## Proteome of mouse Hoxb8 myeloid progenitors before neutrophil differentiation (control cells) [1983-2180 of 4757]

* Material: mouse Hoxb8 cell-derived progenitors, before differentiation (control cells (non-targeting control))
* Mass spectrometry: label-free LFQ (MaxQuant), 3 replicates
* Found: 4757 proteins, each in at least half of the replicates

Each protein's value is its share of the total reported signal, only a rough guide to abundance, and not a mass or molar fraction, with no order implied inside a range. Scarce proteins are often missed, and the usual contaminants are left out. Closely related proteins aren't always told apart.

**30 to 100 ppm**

* Aarsd1
* Acaa1a
* Acsl4
* Acy1
* Add1
* Agfg1
* Ahsa2
* Akt1
* Aldh1b1
* Ampd2
* Ankmy2
* Anxa4
* Apeh
* Apobr
* Arfgap2
* Arfgef1
* Arhgap17
* Asap1
* Atad1
* Atad3a
* Atp2b1
* Atxn2l
* Aurka
* B4galnt1
* Babam1
* Birc6
* Bola1
* Brk1
* Card9
* Cdc27
* Ces1d
* Cfdp1
* Clip1
* Cnpy4
* Cog3
* Cpsf1
* Cpt1a
* Creld2
* Cstf1
* Cstf3
* Cul2
* Cwc27
* Cyb5r3
* Dhcr7
* Dhx30
* Dhx37
* Diaph1
* Drg2
* Dus3l
* Eif2b5
* Elp3
* Eny2
* Esf1
* Exosc10
* Exosc6
* FAM120A
* Fam136a
* Fam50a
* Far1
* Fes
* Fip1l1
* Fli1
* Gatad2a
* Gatd3
* Glb1
* Gltp
* Golga2
* Grhpr
* H1-0
* Hdgfl2
* Heatr3
* Hectd4
* Hmbs
* Icam2
* Ier3ip1
* Ilk
* Imp3
* Inpp1
* Isy1
* Itga4
* Ivd
* Kif22
* Klc1
* Kri1
* Larp4
* Lnpk
* Lrrc57
* Mapk3
* Metap1
* Mpst
* Mre11
* Mrpl10
* Mrpl19
* Mrps10
* Mrps2
* Mrps21
* Mrps23
* Mrps26
* Mrrf
* Mthfd2
* Myo1f
* Naa25
* Naa40
* Napsa
* Naxd
* Ncbp2
* Nckap1l
* Ncor1
* Ndufa7
* Nelfcd
* Niban2
* Noc2l
* Nol11
* Nrdc
* Nt5c2
* Nup107
* Ociad1
* Oxsr1
* Paat
* Pdcl3
* Pex19
* Pold1
* Poldip2
* Polr2g
* Pomp
* Ppp2r5e
* Ppp6c
* Ppt1
* Prim1
* Prkar2b
* Prkcd
* Prkra
* Prorsd1
* Prpsap1
* Ptcd3
* Ptges2
* Pus1
* Pygl
* Rab44
* Rad50
* Ralb
* Rbm26
* Rbm7
* Rcsd1
* Rdh11
* Rer1
* Rif1
* Rin3
* Rnaseh2a
* Rnaseh2b
* Rrp7a
* Rtf1
* Runx2
* Sacm1l
* Sar1b
* Sec23a
* Sec24c
* Seh1l
* Selenof
* Serinc3
* Sh3kbp1
* Sirpa
* Slc7a5
* Snap29
* Spag7
* Spi1
* Sqstm1
* Srp19
* Ssu72
* Stag2
* Sting1
* Stom
* Surf1
* Surf6
* Tbl1x
* Tbl2
* Tbrg4
* Timeless
* Tmx3
* Tmx4
* Tomm40
* Tradd
* Trappc3
* Trip12
* Tspan14
* Tsr1
* Ttc1
* Ube3a
* Ubfd1
* Ubl4a
* Ubqln4
* Unc13d
* Usp9x
* Vav3
* Vps26b
* Wbp11
* Ythdf1
* Zmpste24